Title: Aquaporin-7 (Aqp7) in Mus musculus

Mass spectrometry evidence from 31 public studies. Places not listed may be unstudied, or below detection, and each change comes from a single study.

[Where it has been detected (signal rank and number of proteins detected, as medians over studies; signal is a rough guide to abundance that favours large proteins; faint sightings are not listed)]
adipose tissue — no. 1500 of 6500 (1 study)
gonadal white adipocytes — no. 1700 of 7600 (1 study)
subcutaneous adipose tissue — no. 1700 of 6200 (2 studies, 1200 to 2200)
sperm — no. 1500 of 4200 (3 studies, 730 to 1800)
visceral adipose tissue — no. 1900 of 6300 (2 studies, 1500 to 2200)
brown adipose tissue — no. 1600 of 3800 (10 studies, middle half 1200 to 1700)
epididymal white adipose tissue — no. 2100 of 6200 (3 studies, 2000 to 2600)
subcutaneous white adipose tissue — no. 2400 of 7100 (2 studies, 2200 to 2600)
gonadal adipose tissue — no. 3000 of 6400 (1 study)
cardiomyocytes — no. 2800 of 5500 (1 study)
heart — no. 2800 of 5200 (4 studies, 1700 to 3600)
testis — no. 3600 of 8400 (1 study)
left ventricle — no. 2900 of 5100 (2 studies, 2500 to 3400)

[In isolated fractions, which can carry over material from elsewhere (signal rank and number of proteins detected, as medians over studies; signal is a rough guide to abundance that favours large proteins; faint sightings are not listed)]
testis, extracellular vesicles — no. 48 of 500 (1 study)
brown adipocytes, mitochondria — no. 510 of 3200 (1 study)

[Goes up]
subcutaneous white adipose tissue of adult male C57BL/6 mice; high-fat diet vs control diet: 2.6-fold (n=6)
subcutaneous white adipose tissue of male C57BL/6J mice; cold (5 °C) vs thermoneutral (30 °C), 3 weeks: 1.7-fold (n=5)

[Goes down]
mitochondria isolated from immortalized mouse brown adipocytes differentiated in culture; Mtch2 siRNA knockdown vs control siRNA: 1.5-fold (n=4)
epididymal visceral white adipose tissue of mice; 4 weeks high-fat diet then 4 weeks chow vs 8 weeks regular chow: quantified only in chow 8 wk (n=5)
medium conditioned for 24 h by gonadal white adipose tissue adipocytes from high-fat-diet-fed mice; medium from Atg7 knockout adipocytes vs medium from wild type adipocytes, both on high-fat diet: 2.2-fold (n=4)
left ventricle of adult mice; high-fat diet, L-NAME and chronic hypoxia vs standard chow diet: 2-fold (n=5)
right ventricle of mice; Pkp2 conditional knockout vs control: 1.5-fold (n=5)